== Mus musculus Shank3 – SH3 and multiple ankyrin repeat domains protein 3 ==

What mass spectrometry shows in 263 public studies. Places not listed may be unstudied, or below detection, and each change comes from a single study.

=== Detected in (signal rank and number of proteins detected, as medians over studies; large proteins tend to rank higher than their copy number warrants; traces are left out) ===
• glomerular endothelial cells — rank 88 of 4000 (1 study)
• liver endothelial cells — rank 160 of 4100 (1 study)
• glomeruli — rank 360 of 9700 (1 study)
• kidney glomerulus — rank 530 of 8800 (1 study)
• liver sinusoidal endothelial cells — rank 510 of 6500 (1 study)
• striatum — rank 450 of 4900 (10 studies, middle half 310 to 700)
• prefrontal cortex — rank 600 of 5600 (4 studies, 330 to 1000)
• thalamus — rank 710 of 5200 (2 studies, 470 to 960)
• cerebral cortex — rank 770 of 4500 (13 studies, middle half 530 to 1200)
• bEnd.3 cells — rank 860 of 5300 (2 studies, 530 to 1200)
• frontal cortex — rank 900 of 5400 (2 studies, 760 to 1000)
• glomerulus — rank 920 of 5100 (4 studies, 610 to 1100)
• medial prefrontal cortex — rank 700 of 2400 (1 study)
• Ba/F3 cells — rank 1100 of 5700 (1 study)
• nucleus accumbens — rank 630 of 1900 (3 studies, 540 to 2900)
• dentate gyrus — rank 900 of 3800 (2 studies, 860 to 940)
• skeletal muscle endothelial cells — rank 430 of 810 (1 study)
• heart endothelial cells — rank 430 of 820 (1 study)
• brain — rank 1100 of 5200 (40 studies, middle half 670 to 1600)
• Hoxb8 progenitor cells — rank 1100 of 4800 (1 study)
• lung endothelial cells — rank 480 of 900 (1 study)
• hippocampus — rank 1100 of 4700 (32 studies, middle half 830 to 1500)
• lung — rank 1200 of 5700 (19 studies, middle half 1100 to 1400)
• olfactory bulb — rank 1200 of 5200 (2 studies, 1100 to 1300)
• Hoxb8-derived neutrophils — rank 1200 of 3900 (1 study)
• cortex — rank 1200 of 3400 (4 studies, 630 to 3000)
• diaphragm — rank 1600 of 6100 (1 study)
• lung tumor — rank 1500 of 5500 (1 study)
• motor cortex — rank 940 of 2100 (1 study)
• caudate putamen — rank 830 of 1500 (1 study)
• muscle — rank 1400 of 3500 (1 study)
• fetal liver HSPCs — rank 1400 of 3800 (1 study)
• quadriceps muscle — rank 1400 of 3100 (1 study)
• head — rank 1900 of 5800 (1 study)
• heart left ventricle — rank 1800 of 5000 (3 studies, 1300 to 2000)
• brain endothelial cells — rank 1900 of 5500 (3 studies, 1700 to 3000)
• cortical neurons — rank 2100 of 6600 (2 studies, 1400 to 2900)
• cerebral microvessels — rank 1300 of 2300 (1 study)
• heart — rank 1900 of 4500 (15 studies, middle half 1600 to 2600)
• adipose tissue — rank 2300 of 6500 (1 study)
• subcutaneous white adipose tissue — rank 2400 of 6100 (3 studies, 2300 to 2900)
• brown adipose tissue — rank 2200 of 4700 (7 studies, 870 to 3100)
• gonadal adipose tissue — rank 2500 of 6400 (1 study)
• hippocampal graft (Homo sapiens with Mus musculus) — rank 2800 of 7600 (1 study)
• primary myoblasts — rank 2100 of 4100 (1 study)
• epididymal white adipose tissue — rank 2400 of 5500 (4 studies, 2000 to 3000)
• subcutaneous adipose tissue — rank 2700 of 6200 (2 studies, 2300 to 3100)
• mixed forebrain culture — rank 2000 of 3300 (1 study)
• hypothalamus — rank 2900 of 6700 (4 studies, 2100 to 3500)
• cerebellum — rank 2900 of 6600 (5 studies, 1700 to 3900)
• visceral adipose tissue — rank 2900 of 6300 (2 studies, 2300 to 3400)
• gonadal white adipocytes — rank 3200 of 7600 (1 study)
• immortalized bone marrow-derived macrophages — rank 2600 of 4900 (1 study)
• right atrium — rank 2800 of 5500 (1 study)
• left atrium — rank 2800 of 5500 (1 study)
• primary neurons — rank 3700 of 9200 (1 study)
• cardiomyocytes — rank 3000 of 5800 (2 studies, 2400 to 3500)
• right ventricle — rank 2700 of 5000 (2 studies, 2300 to 3200)
• bone marrow neutrophils — rank 2300 of 3400 (1 study)
• hippocampal neurons — rank 3400 of 7300 (2 studies, 2800 to 3900)
• kidney — rank 3200 of 6600 (13 studies, middle half 2100 to 3900)
• liver — rank 3300 of 6400 (23 studies, middle half 2600 to 4000)
• forebrain — rank 3600 of 7600 (1 study)
• spleen — rank 3700 of 7800 (8 studies, middle half 2100 to 4900)
• left ventricle — rank 3000 of 4900 (3 studies, 2100 to 3000)
• colon — rank 4000 of 8800 (3 studies, 2800 to 6900)
• cardiac outflow tract — rank 3400 of 6200 (1 study)
• soleus muscle — rank 3100 of 5000 (3 studies, 2800 to 3300)
• peritoneal macrophages — rank 3700 of 6800 (1 study)
• hepatocytes — rank 3400 of 5900 (2 studies, 2300 to 4500)
• preCFU-E bone marrow progenitors — rank 3000 of 4400 (1 study)
• skeletal muscle — rank 4100 of 6500 (3 studies, 2400 to 4900)
• ovary — rank 4300 of 6900 (2 studies, 3700 to 4900)
• pancreas — rank 4800 of 7900 (1 study)
• retina — rank 4600 of 7300 (1 study)
• stomach — rank 4600 of 7100 (1 study)
• large intestine — rank 4900 of 7300 (1 study)
• anterior presomitic mesoderm — rank 5400 of 7800 (1 study)

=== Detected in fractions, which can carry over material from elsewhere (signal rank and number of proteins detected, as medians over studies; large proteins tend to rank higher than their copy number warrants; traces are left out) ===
• induced regulatory T cells, cell surface — rank 52 of 2400 (1 study)
• dermal microvascular endothelial cells, extracellular vesicles — rank 76 of 3300 (1 study)
• forebrain, integral membranes — rank 120 of 1900 (1 study)
• brain endothelial cells, extracellular vesicles — rank 240 of 4900 (1 study)
• brain, membranes — rank 230 of 3900 (3 studies, 160 to 940)
• brain, synaptoneurosomes — rank 240 of 4300 (1 study)
• striatum synaptosomes, synaptosomes — rank 200 of 2500 (1 study)
• cerebral cortex, synaptoneurosomes — rank 300 of 5500 (2 studies, 210 to 390)
• prefrontal cortex, synaptic membranes — rank 270 of 3100 (1 study)
• cerebral cortex, synaptic membranes — rank 160 of 1100 (1 study)
• striatum, synaptic membranes — rank 290 of 2700 (2 studies, 210 to 380)
• striatum, synaptosomes — rank 370 of 4300 (2 studies, 110 to 630)
• hippocampus, synaptic membranes — rank 310 of 2900 (1 study)
• hippocampus, FACS-sorted mossy fiber synaptosomes — rank 310 of 2400 (1 study)
• small intestinal epithelial cells, cytosol — rank 610 of 4900 (1 study)
• synaptosomes — rank 420 of 2300 (2 studies, 280 to 560)
• cerebral cortex, synaptic fraction — rank 360 of 1700 (1 study)
• brain, synaptosomes — rank 380 of 1800 (1 study)
• pluripotent stem cells, chromatin — rank 690 of 5600 (1 study)
• brain, synaptic vesicles — rank 520 of 3100 (1 study)
• small intestinal epithelial cells, membranes — rank 770 of 6400 (1 study)
• hippocampus, synaptosomes — rank 680 of 4900 (4 studies, 520 to 1500)
• lung, integral membranes — rank 480 of 2200 (1 study)
• cerebral cortex, synaptosomes — rank 870 of 6400 (2 studies, 440 to 1300)
• heart left ventricle, soluble fraction — rank 970 of 5500 (1 study)
• lung, nuclear extract — rank 1100 of 7400 (1 study)
• frontal cortex, synaptosomes — rank 760 of 2800 (1 study)
• heart, membranes — rank 1000 of 4900 (1 study)

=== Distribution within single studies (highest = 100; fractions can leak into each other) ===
• glomerular endothelial cells 100, podocytes 1, mesangial cells 1
• brain 100, kidney 44, liver 29
• brain 100, kidney 31, liver 26
• brain 100, lung 65, subcutaneous white adipose tissue 29, heart 28, down to large intestine 10
• fractions of neural stem cells: cytosol 100, whole 55, nucleus 26
• frontal cortex 100, striatum 73, hippocampus 62, septum 47, down to cerebellum 24

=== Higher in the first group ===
• Compound 27 Elovl1 inhibitor (5 days) vs vehicle, in cytoplasmic fraction of bone marrow cells from INR leukemic mice co-cultured with bone marrow endothelial cells: 1.7-fold (n=3)
• 4 weeks vs 1 week of age, in brain of C57BL/6J mice: 3.9-fold (n=9)
• C26 tumour-bearing cachexia vs PBS control, both vehicle-treated, in liver of adult male CD2F1 mice: quantified only in cachexia vehicle (n=4)
• beta-cell Vps41 knockout vs floxed control, in pancreatic islets of female mice: 2.5-fold (n=3)

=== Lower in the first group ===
• GATA-2 -77 enhancer mutant vs wild type, in FACS-sorted blood progenitor cells from mice: 1.7-fold (n=3)
• oxaliplatin (50 uM, 48 h) vs vehicle, in cultured dorsal root ganglion explants of adult wild-type mice: 1.9-fold (n=4)
• 30% caloric restriction vs ad libitum feeding, both with vehicle, in kidney of adult male C57Bl6 mice: quantified only in ad libitum (n=5)
• Slc6a6 (TauT) knockout vs wild type, in Lin-negative leukemia stem cells sorted from spleens of leukemic mice: 2.4-fold (n=5)
• bleomycin-induced fibrosis at day 28 vs healthy day 0, in lung tissue of mice: 1.6-fold (n=4)
• 24 h 2D culture of primary hepatocytes vs whole liver, in primary hepatocytes isolated from liver of adult male C57BL/6NTac mice and 2D-cultured vs liver of adult male C57BL/6NTac mice: quantified only in Liver (n=8)
• R6/2 vs non-carrier, both with astrocyte-targeted ZFP, in striatum of mice: 7.2-fold (n=3)

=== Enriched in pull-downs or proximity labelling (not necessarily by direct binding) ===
• Arl13b-TurboID vs wild type without TurboID, in streptavidin pull-downs of biotinylated proteins from brain of adult mice: 10-fold (n=3)
• TH-Cre;Rosa26-TurboID biotinylated-protein pull-down vs wild-type without TurboID, in streptavidin pull-downs from brainstem of adult mice: quantified only in TurboID mice (n=3)
• PSD95 turboID vs cytosolic turboID, in streptavidin pull-downs of biotinylated proteins from mouse cortical neurons: 4.5-fold (n=2)
• Homer1 turboID vs cytosolic turboID, in streptavidin pull-downs of biotinylated proteins from mouse cortical neurons: 9.8-fold (n=2)
• PSD95 turboID vs no turboID, in streptavidin pull-downs of biotinylated proteins from mouse cortical neurons: 19-fold (n=2)
• PSD95 BioID pull-down vs luciferase BioID control, in BioID streptavidin pull-downs from cultured mouse cortical neurons: 2.5-fold (n=3)
• PSD95 intrabody-TurboID vs control TurboID, wild-type mice, 1 month, in biotinylated proteins captured from hippocampal CA1 pyramidal neurons of mice: 3.6-fold (n=4)
• PSD95 intrabody-TurboID vs control TurboID, AppNL-G-F mice, 1 month, in biotinylated proteins captured from hippocampal CA1 pyramidal neurons of mice: 3.7-fold (n=4)
• PSD95 intrabody-TurboID vs control TurboID, wild-type mice, 6 months, in biotinylated proteins captured from hippocampal CA1 pyramidal neurons of mice: 4.2-fold (n=4)
• PSD95 intrabody-TurboID vs control TurboID, AppNL-G-F mice, 6 months, in biotinylated proteins captured from hippocampal CA1 pyramidal neurons of mice: 4.5-fold (n=4); this study has 4 more such comparisons
• CLOCK pull-down vs IgG control, ZT4, in chromatin immunoprecipitates from formaldehyde-crosslinked kidney of C57BL/6N mice: quantified only in CLOCK ZT4 (n=4)
• CLOCK pull-down vs IgG control, ZT4, in chromatin immunoprecipitates from formaldehyde-crosslinked lung of C57BL/6N mice: quantified only in CLOCK ZT4 (n=3)
• PSD-targeted TurboID vs no TurboID, in streptavidin pull-downs from somatosensory cortex of Tlx3-Cre mice (layer 5 IT neurons): 36-fold (n=2)
• PSD-targeted TurboID vs cytoplasmic TurboID, in streptavidin pull-downs from somatosensory cortex of Tlx3-Cre mice (layer 5 IT neurons): 5.2-fold (n=3)
• PSD-targeted TurboID vs no TurboID, in streptavidin pull-downs from somatosensory cortex of Sim1-Cre mice (layer 5 PT neurons): 20-fold (n=2)
• PSD-targeted TurboID vs cytoplasmic TurboID, in streptavidin pull-downs from somatosensory cortex of Sim1-Cre mice (layer 5 PT neurons): 3.9-fold (n=3)

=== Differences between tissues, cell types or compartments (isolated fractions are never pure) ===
• cerebellum vs hippocampus, males, in Mus musculus synaptic membranes: 4.2-fold lower (n=4)
• cerebellum vs frontal cortex, in Mus musculus: 4.2-fold lower (n=8)
• kidney vs brain, in Mus musculus: 2.3-fold lower (n=2)
• kidney vs brain, in Mus musculus: 3.3-fold lower (n=2)
• kidney vs liver, ZT4, in Mus musculus nuclear extract: 1.7-fold higher (n=3)
• left atrium vs left ventricle, in heart tissue of mice: 1.8-fold lower (n=3)
• liver vs brain, in Mus musculus: 3.4-fold lower (n=2)
• liver vs brain, in Mus musculus: 3.8-fold lower (n=2)
• lung vs liver, ZT7, in Mus musculus nuclear extract: 6.2-fold higher (n=3)
• lung vs liver, ZT10, in Mus musculus nuclear extract: 12-fold higher (n=3)
• mesangial cells vs endothelial cells, in Mus musculus: 500-fold lower (n=5)
• nucleus vs whole cell input, in mouse neural stem cells: 2-fold lower (n=4)
• nucleus vs cytosol, in mouse neural stem cells: 3.4-fold lower (n=4)
• podocytes vs endothelial cells, in Mus musculus: 260-fold lower (n=5)

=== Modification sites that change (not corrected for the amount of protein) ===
• S1039 phosphorylation (Q4ACU6): Ybx1 shRNA knockdown vs non-targeting shRNA, in mouse Ba/F3 pro-B cells expressing JAK2 V617F: 1.7-fold higher (n=4)
• S1126 phosphorylation (Q4ACU6): JAK2 V617F vs wild-type JAK2, both untreated, in mouse Ba/F3 pro-B cells expressing JAK2: quantified only in V617F untreated (n=4)
• S1128 phosphorylation (Q4ACU6): long-acting glucagon analogue vs vehicle, chow diet, in liver of mice: 1.6-fold higher (n=4)
• S1159 phosphorylation (Q4ACU6): JAK2 V617F vs wild-type JAK2, both untreated, in mouse Ba/F3 pro-B cells expressing JAK2: 8.7-fold higher (n=4)
• S1159 phosphorylation (Q4ACU6): ruxolitinib and EPO vs EPO alone, wild-type JAK2, in mouse Ba/F3 pro-B cells expressing JAK2: 1.8-fold lower (n=4)
• S1159 phosphorylation (Q4ACU6): pilocarpine-induced status epilepticus vs mock treatment, both 4 h after, diazepam given to both, in hippocampus of adult male C57BL/6N mice: 1.5-fold higher (n=4)
• S1163 phosphorylation (Q4ACU6): JAK2 V617F vs wild-type JAK2, both untreated, in mouse Ba/F3 pro-B cells expressing JAK2: 7.5-fold higher (n=4)
• S1163 phosphorylation (Q4ACU6): ruxolitinib and EPO vs EPO alone, wild-type JAK2, in mouse Ba/F3 pro-B cells expressing JAK2: 1.8-fold lower (n=4)
• S1163 phosphorylation (Q4ACU6): pilocarpine-induced status epilepticus vs mock treatment, both 4 h after, diazepam given to both, in hippocampus of adult male C57BL/6N mice: 1.8-fold higher (n=4)
• S1188 phosphorylation (Q4ACU6): pilocarpine-induced status epilepticus vs mock treatment, both 4 h after, diazepam given to both, in hippocampus of adult male C57BL/6N mice: 1.8-fold higher (n=4)
• S1529 phosphorylation (Q4ACU6): TrkC D240A;D242A knock-in vs wild type, in cortex of 4-6 week-old mice: 1.5-fold higher (n=4)
• S1551 phosphorylation (Q4ACU6): pilocarpine-induced status epilepticus vs mock treatment, both 24 h after, diazepam given to both, in hippocampus of adult male C57BL/6N mice: 2.4-fold higher (n=4)
• S1577 phosphorylation (Q4ACU6): high KCl (56 mM, 5 min) vs low KCl (5.6 mM, 5 min), in cultured hippocampal neurons from mouse embryos (DIV21): 3.1-fold lower (n=4)
• S1577 and/or S1583 phosphorylation (Q4ACU6): JAK2 V617F vs wild-type JAK2, both untreated, in mouse Ba/F3 pro-B cells expressing JAK2: quantified only in V617F untreated (n=4)
• S1634 and/or S1636 and/or S1638 phosphorylation (Q4ACU6): JAK2 V617F vs wild-type JAK2, both untreated, in mouse Ba/F3 pro-B cells expressing JAK2: 6.8-fold higher (n=4)
• S1634 and/or S1636 and/or S1638 phosphorylation (Q4ACU6): ruxolitinib and EPO vs EPO alone, wild-type JAK2, in mouse Ba/F3 pro-B cells expressing JAK2: 1.8-fold higher (n=4)
• S1634 and/or S1636 and/or S1638 phosphorylation (Q4ACU6): MEK inhibitor vs DMSO, in mouse Ba/F3 pro-B cells expressing JAK2 V617F: quantified only in MEK inhibitor (n=4)
• S1640 phosphorylation (Q4ACU6): JAK2 V617F vs wild-type JAK2, both untreated, in mouse Ba/F3 pro-B cells expressing JAK2: quantified only in V617F untreated (n=4)
• S366 phosphorylation (Q4ACU6): Ybx1 shRNA knockdown vs non-targeting shRNA, in mouse Ba/F3 pro-B cells expressing JAK2 V617F: 1.6-fold lower (n=4)
• S366 phosphorylation (Q4ACU6): high KCl (56 mM, 5 min) vs low KCl (5.6 mM, 5 min), in cultured hippocampal neurons from mouse embryos (DIV21): 1.8-fold lower (n=4)
• S366 phosphorylation (Q4ACU6): pilocarpine-induced status epilepticus vs mock treatment, both 4 h after, diazepam given to both, in hippocampus of adult male C57BL/6N mice: 1.6-fold higher (n=4)
• S366 phosphorylation (Q4ACU6): pilocarpine-induced status epilepticus vs mock treatment, both 24 h after, diazepam given to both, in hippocampus of adult male C57BL/6N mice: 2.9-fold higher (n=4)
• S373 phosphorylation (Q4ACU6): high KCl (56 mM, 5 min) vs low KCl (5.6 mM, 5 min), in cultured hippocampal neurons from mouse embryos (DIV21): 1.5-fold lower (n=4)
• S375 phosphorylation (Q4ACU6): JAK2 V617F vs wild-type JAK2, both untreated, in mouse Ba/F3 pro-B cells expressing JAK2: 3.7-fold higher (n=4)
• S375 phosphorylation (Q4ACU6): ruxolitinib and EPO vs EPO alone, wild-type JAK2, in mouse Ba/F3 pro-B cells expressing JAK2: 2-fold lower (n=4)
• S375 phosphorylation (Q4ACU6): pilocarpine-induced status epilepticus vs mock treatment, both 4 h after, diazepam given to both, in hippocampus of adult male C57BL/6N mice: 1.3-fold higher (n=4)
• S387 phosphorylation (Q4ACU6): JAK2 V617F vs wild-type JAK2, both untreated, in mouse Ba/F3 pro-B cells expressing JAK2: 6.3-fold higher (n=4)
• S387 phosphorylation (Q4ACU6): pilocarpine-induced status epilepticus vs mock treatment, both 4 h after, diazepam given to both, in hippocampus of adult male C57BL/6N mice: 1.5-fold higher (n=4)
• S387 phosphorylation (Q4ACU6): pilocarpine-induced status epilepticus vs mock treatment, both 24 h after, diazepam given to both, in hippocampus of adult male C57BL/6N mice: 2.5-fold higher (n=4)
• S394 phosphorylation (Q4ACU6): JAK2 V617F vs wild-type JAK2, both untreated, in mouse Ba/F3 pro-B cells expressing JAK2: quantified only in V617F untreated (n=4)
• S394 phosphorylation (Q4ACU6): pilocarpine-induced status epilepticus vs mock treatment, both 4 h after, diazepam given to both, in hippocampus of adult male C57BL/6N mice: 1.3-fold higher (n=4)
• S394 phosphorylation (Q4ACU6): pilocarpine-induced status epilepticus vs mock treatment, both 24 h after, diazepam given to both, in hippocampus of adult male C57BL/6N mice: 1.4-fold higher (n=4)
• S394 phosphorylation (Q4ACU6): long-acting glucagon analogue vs vehicle, chow diet, in liver of mice: 1.6-fold lower (n=4)
• S482 phosphorylation (Q4ACU6): JAK2 V617F vs wild-type JAK2, both untreated, in mouse Ba/F3 pro-B cells expressing JAK2: 10-fold higher (n=4)
• S482 phosphorylation (Q4ACU6): ruxolitinib and EPO vs EPO alone, wild-type JAK2, in mouse Ba/F3 pro-B cells expressing JAK2: 1.9-fold lower (n=4)
• S771 phosphorylation (Q4ACU6): TrkC D240A;D242A knock-in vs wild type, in cortex of 4-6 week-old mice: 1.6-fold higher (n=4)
• S890 phosphorylation (Q4ACU6): JAK2 V617F vs wild-type JAK2, both untreated, in mouse Ba/F3 pro-B cells expressing JAK2: quantified only in V617F untreated (n=4)
• S890 phosphorylation (Q4ACU6): high KCl (56 mM, 5 min) vs low KCl (5.6 mM, 5 min), in cultured hippocampal neurons from mouse embryos (DIV21): 1.8-fold lower (n=4)
• S972 phosphorylation (Q4ACU6): pilocarpine-induced status epilepticus vs mock treatment, both 24 h after, diazepam given to both, in hippocampus of adult male C57BL/6N mice: 2.3-fold higher (n=4)
• S985 phosphorylation (Q4ACU6): TrkC D240A;D242A knock-in vs wild type, in cortex of 4-6 week-old mice: 1.4-fold higher (n=4)
• S985 phosphorylation (Q4ACU6): TrkC D240A;D242A knock-in vs wild type, in hippocampus of 4-week-old mice: 1.5-fold higher (n=4)
• T1130 and/or S1134 phosphorylation (Q4ACU6): JAK2 V617F vs wild-type JAK2, both untreated, in mouse Ba/F3 pro-B cells expressing JAK2: 25-fold higher (n=4)
• T912 phosphorylation (Q4ACU6): JAK2 V617F vs wild-type JAK2, both untreated, in mouse Ba/F3 pro-B cells expressing JAK2: quantified only in V617F untreated (n=4)
• T912 phosphorylation (Q4ACU6): enalapril and metoprolol vs saline, in sham-operated mice, in left ventricle tissue of adult mice: 2.2-fold higher (n=6)
• Y122 phosphorylation (Q4ACU6): TrkC D240A;D242A knock-in vs wild type, in cortex of 4-6 week-old mice: 2.6-fold lower (n=4)
• Y122 phosphorylation (Q4ACU6): TrkC D240A;D242A knock-in vs wild type, in hippocampus of 4-week-old mice: 2.2-fold lower (n=4)